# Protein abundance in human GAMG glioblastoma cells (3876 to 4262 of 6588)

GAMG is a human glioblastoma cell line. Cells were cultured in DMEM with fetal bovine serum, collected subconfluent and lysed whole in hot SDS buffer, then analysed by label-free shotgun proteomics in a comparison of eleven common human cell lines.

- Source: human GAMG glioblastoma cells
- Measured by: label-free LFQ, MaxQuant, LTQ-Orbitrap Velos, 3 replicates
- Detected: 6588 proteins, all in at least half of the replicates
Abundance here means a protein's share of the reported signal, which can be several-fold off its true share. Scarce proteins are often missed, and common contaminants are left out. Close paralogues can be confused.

- TIMM21 [23 ppm]
- NUDT3 [23 ppm]
- MACO1 [23 ppm]
- THOC7 [23 ppm]
- DCAKD [23 ppm]
- IPO13 [23 ppm]
- MPZL1 [23 ppm]
- RAD23A [23 ppm]
- PLSCR1 [23 ppm]
- MPDU1 [23 ppm]
- GNG5 [23 ppm]
- NKRF [23 ppm]
- GTF2E1 [23 ppm]
- MRPL28 [23 ppm]
- TJAP1 [23 ppm]
- PDHX [23 ppm]
- NCS1 [23 ppm]
- TPBG [23 ppm]
- FKBP14 [23 ppm]
- MITD1 [23 ppm]
- FUCA2 [23 ppm]
- SETX [23 ppm]
- COX7A2L [23 ppm]
- HAUS1 [23 ppm]
- PARD6B [23 ppm]
- SENP3 [23 ppm]
- NUP50 [23 ppm]
- RBM17 [23 ppm]
- PIK3R2 [23 ppm]
- XPC [23 ppm]
- DOCK11 [22 ppm]
- AKAP10 [22 ppm]
- KIF13A [22 ppm]
- SMAD4 [22 ppm]
- ABRAXAS2 [22 ppm]
- ZC3H7B [22 ppm]
- VPS13D [22 ppm]
- CDR2L [22 ppm]
- PPP1R9B [22 ppm]
- TCP11L1 [22 ppm]
- RIPOR1 [22 ppm]
- TCHP [22 ppm]
- LRRFIP2 [22 ppm]
- TRAM1 [22 ppm]
- PDE12 [22 ppm]
- NAA40 [22 ppm]
- MPP2 [22 ppm]
- HEATR3 [22 ppm]
- GRK2 [22 ppm]
- DENND4C [22 ppm]
- ERGIC3 [22 ppm]
- SYNRG [22 ppm]
- PPP1R21 [22 ppm]
- PUS1 [22 ppm]
- TMOD1 [22 ppm]
- PCCA [22 ppm]
- ZWILCH [22 ppm]
- TTC4 [22 ppm]
- TRAPPC9 [22 ppm]
- TBC1D24 [22 ppm]
- RBM15 [22 ppm]
- MECR [22 ppm]
- FBXL18 [22 ppm]
- UBR7 [22 ppm]
- DDX60 [22 ppm]
- ARB2A [22 ppm]
- MT-CO1 [22 ppm]
- CD109 [22 ppm]
- FAM234A [22 ppm]
- SF3B6 [22 ppm]
- PARS2 [22 ppm]
- C9J8D9 [22 ppm]
- KATNB1 [22 ppm]
- EMP3 [22 ppm]
- ACTR1B [22 ppm]
- WDR55 [22 ppm]
- POLR1F [22 ppm]
- ELF2 [22 ppm]
- CRYBG3 [22 ppm]
- HINT3 [22 ppm]
- RPE/RPEL1 [22 ppm]
- UIMC1 [22 ppm]
- SLC2A3/SLC2A14 [22 ppm]
- COMMD10 [22 ppm]
- DTNB [22 ppm]
- EPHB4 [22 ppm]
- DNAJC21 [22 ppm]
- CEP97 [22 ppm]
- STARD13 [22 ppm]
- CACUL1 [22 ppm]
- EP400 [22 ppm]
- OGFR [22 ppm]
- ARL6IP4 [21 ppm]
- GPT2 [21 ppm]
- MYL9 [21 ppm]
- POLR1C [21 ppm]
- RNF123 [21 ppm]
- LRRC8C [21 ppm]
- ATAD2 [21 ppm]
- TMUB2 [21 ppm]
- PPP6R2 [21 ppm]
- UQCRH [21 ppm]
- CTH [21 ppm]
- ZGPAT [21 ppm]
- GSPT2 [21 ppm]
- UTP25 [21 ppm]
- TIA1 [21 ppm]
- NSA2 [21 ppm]
- SUMO2 [21 ppm]
- S100A3 [21 ppm]
- XPO6 [21 ppm]
- XRCC1 [21 ppm]
- RBM5 [21 ppm]
- AKT3 [21 ppm]
- NDE1 [21 ppm]
- MGRN1 [21 ppm]
- PFDN1 [21 ppm]
- DHRS4 [21 ppm]
- LONP2 [21 ppm]
- PAM [21 ppm]
- HSPG2 [21 ppm]
- AGPAT3 [21 ppm]
- DPAGT1 [21 ppm]
- DYNLL1 [21 ppm]
- DCP1A [21 ppm]
- ARL2BP [21 ppm]
- MRPS21 [21 ppm]
- PPIL2 [21 ppm]
- CHPF [21 ppm]
- PCNT [21 ppm]
- IFT74 [21 ppm]
- RBM19 [21 ppm]
- WASHC3 [21 ppm]
- FIBP [21 ppm]
- SYNJ2BP [21 ppm]
- TOM1 [21 ppm]
- UBE2S [21 ppm]
- SMAP2 [21 ppm]
- CINP [21 ppm]
- MTRR [21 ppm]
- LIMK1 [21 ppm]
- SCAF11 [21 ppm]
- MAGEA10 [21 ppm]
- HSPA13 [21 ppm]
- NUP43 [21 ppm]
- ITGB5 [21 ppm]
- DEGS1 [21 ppm]
- NMNAT1 [21 ppm]
- STX3 [21 ppm]
- MMP2 [21 ppm]
- NHLRC3 [21 ppm]
- PPP1R37 [21 ppm]
- TAOK1 [21 ppm]
- SLC27A2 [21 ppm]
- RBMX2 [21 ppm]
- KIF15 [21 ppm]
- PGPEP1 [21 ppm]
- LAMTOR5 [21 ppm]
- URM1 [21 ppm]
- METTL16 [21 ppm]
- SSU72 [21 ppm]
- YBX3 [21 ppm]
- TLCD4 [21 ppm]
- BAIAP2L1 [21 ppm]
- LRRC17 [21 ppm]
- APOL2 [21 ppm]
- COG8 [21 ppm]
- ABHD16A [21 ppm]
- MAP3K20 [21 ppm]
- KDM5A [21 ppm]
- AKAP1 [21 ppm]
- WDR6 [21 ppm]
- OTUD4 [21 ppm]
- FYTTD1 [20 ppm]
- NOL8 [20 ppm]
- RPAP1 [20 ppm]
- EXOSC7 [20 ppm]
- EIPR1 [20 ppm]
- BRCC3 [20 ppm]
- RALGAPA1 [20 ppm]
- OSBPL1A [20 ppm]
- LSM1 [20 ppm]
- SPTBN2 [20 ppm]
- SIGMAR1 [20 ppm]
- SLTM [20 ppm]
- FHL3 [20 ppm]
- KDM6A [20 ppm]
- RNASEH2A [20 ppm]
- YLPM1 [20 ppm]
- INPP5K [20 ppm]
- NCAPD3 [20 ppm]
- COMMD7 [20 ppm]
- OAS2 [20 ppm]
- AURKB [20 ppm]
- ITSN2 [20 ppm]
- GINS4 [20 ppm]
- SRBD1 [20 ppm]
- CRLF3 [20 ppm]
- GMPR2 [20 ppm]
- DPH6 [20 ppm]
- ARMC6 [20 ppm]
- GMFB [20 ppm]
- DPYSL4 [20 ppm]
- SAFB2 [20 ppm]
- ATP6V1G1 [20 ppm]
- AKTIP [20 ppm]
- IRAK4 [20 ppm]
- MRPL48 [20 ppm]
- GPD1L [20 ppm]
- TXNRD2 [20 ppm]
- MPG [20 ppm]
- ZC3H11A [20 ppm]
- TLE1 [20 ppm]
- ACP2 [20 ppm]
- SNX33 [20 ppm]
- NHP2 [20 ppm]
- HIKESHI [20 ppm]
- DNAJB5 [20 ppm]
- ARVCF [20 ppm]
- MRPS6 [20 ppm]
- EED [20 ppm]
- WBP4 [20 ppm]
- CYTB [20 ppm]
- PCNP [20 ppm]
- BET1 [20 ppm]
- KDELR1 [20 ppm]
- MED12 [20 ppm]
- ECD [20 ppm]
- FERMT1 [19 ppm]
- ENGASE [19 ppm]
- DDB2 [19 ppm]
- EHBP1 [19 ppm]
- PCCB [19 ppm]
- TSPAN4 [19 ppm]
- SNRPB2 [19 ppm]
- NAXD [19 ppm]
- FAHD2A/FAHD2B [19 ppm]
- SIRT2 [19 ppm]
- FXN [19 ppm]
- HDHD3 [19 ppm]
- HELZ [19 ppm]
- B3GAT3 [19 ppm]
- LPCAT4 [19 ppm]
- MIER1 [19 ppm]
- KCTD12 [19 ppm]
- GPHN [19 ppm]
- YJU2 [19 ppm]
- GLMN [19 ppm]
- AGPAT5 [19 ppm]
- HECTD4 [19 ppm]
- CAVIN3 [19 ppm]
- POMP [19 ppm]
- DIPK2A [19 ppm]
- CCDC102A [19 ppm]
- TMEM41B [19 ppm]
- MRPL46 [19 ppm]
- CLCN3 [19 ppm]
- GEMIN6 [19 ppm]
- AL049757.1-003 [19 ppm]
- TRAPPC10 [19 ppm]
- GFER [19 ppm]
- SARDH [19 ppm]
- KCTD10 [19 ppm]
- CDCP1 [19 ppm]
- SLC35B2 [19 ppm]
- HPS6 [19 ppm]
- TAF4 [19 ppm]
- AURKA [19 ppm]
- CWC15 [19 ppm]
- SETD7 [19 ppm]
- PIGU [19 ppm]
- DKK3 [19 ppm]
- ARSL [19 ppm]
- NVL [19 ppm]
- WDR47 [19 ppm]
- RNF181 [19 ppm]
- APAF1 [19 ppm]
- SLC9A6 [19 ppm]
- GOSR2 [19 ppm]
- WNT5A [19 ppm]
- MTIF2 [19 ppm]
- PDZD8 [19 ppm]
- LSM14A [19 ppm]
- RABIF [19 ppm]
- CASP6 [19 ppm]
- MTCL2 [19 ppm]
- GLIPR1 [19 ppm]
- ASS1 [19 ppm]
- HABP4 [19 ppm]
- INTS2 [19 ppm]
- POLRMT [19 ppm]
- SNX21 [19 ppm]
- ARFRP1 [19 ppm]
- MTHFS [19 ppm]
- HDAC8 [19 ppm]
- USP19 [19 ppm]
- LIG1 [19 ppm]
- CASP4 [19 ppm]
- EDEM3 [19 ppm]
- MLLT1 [19 ppm]
- MT-ATP8 [19 ppm]
- SMAP1 [19 ppm]
- GTPBP1 [19 ppm]
- WWC2 [19 ppm]
- BRD7 [18 ppm]
- ENO3 [18 ppm]
- MNAT1 [18 ppm]
- DGAT1 [18 ppm]
- HSDL1 [18 ppm]
- SRFBP1 [18 ppm]
- USP36 [18 ppm]
- FBXO4 [18 ppm]
- LRRC1 [18 ppm]
- NCBP3 [18 ppm]
- LYRM7 [18 ppm]
- MRPS11 [18 ppm]
- DSG2 [18 ppm]
- UNG [18 ppm]
- RLIG1 [18 ppm]
- UBL5 [18 ppm]
- OSBPL5 [18 ppm]
- NANP [18 ppm]
- ICMT [18 ppm]
- PIP4P1 [18 ppm]
- POLR2D [18 ppm]
- NXN [18 ppm]
- CRK [18 ppm]
- CHAMP1 [18 ppm]
- MAN1A2 [18 ppm]
- ZBTB7A [18 ppm]
- GGCX [18 ppm]
- ACTA2 [18 ppm]
- SCAF8 [18 ppm]
- FARS2 [18 ppm]
- CD276 [18 ppm]
- YRDC [18 ppm]
- ANKS1A [18 ppm]
- POLR2E [18 ppm]
- ODR4 [18 ppm]
- PHAF1 [18 ppm]
- CAPS [18 ppm]
- CREG1 [18 ppm]
- MRPS14 [18 ppm]
- FBXO30 [18 ppm]
- RDH14 [18 ppm]
- GIT2 [18 ppm]
- NCKIPSD [18 ppm]
- PUM2 [18 ppm]
- WAPL [18 ppm]
- PRKD2 [18 ppm]
- PYCR3 [18 ppm]
- KIF5C [18 ppm]
- ZDHHC13 [18 ppm]
- RILPL1 [18 ppm]
- PIGG [18 ppm]
- RABGGTB [18 ppm]
- TMEM109 [18 ppm]
- TCEAL4 [18 ppm]
- TRAPPC13 [18 ppm]
- KIAA0415 [18 ppm]
- ETNK1 [18 ppm]
- TMEM106B [18 ppm]
- NIBAN1 [18 ppm]
- MTMR9 [18 ppm]
- PTPMT1 [18 ppm]
- ACAD10 [18 ppm]
- NDUFA3 [18 ppm]
- VPS8 [18 ppm]
- MED10 [18 ppm]
- MT-ND4 [18 ppm]
- ERBB2 [18 ppm]
- LENG8 [18 ppm]
- ITPRIP [18 ppm]
- POMT2 [18 ppm]
- THADA [18 ppm]
- IDS [18 ppm]
- PAN2 [18 ppm]
- MINDY3 [18 ppm]
- ZC3H4 [18 ppm]
- TDRKH [17 ppm]
- USP25 [17 ppm]
- RIOK1 [17 ppm]
- LUC7L [17 ppm]
- PRKAB2 [17 ppm]
- GTF2H4 [17 ppm]
- APOBEC3F [17 ppm]
- NAA20 [17 ppm]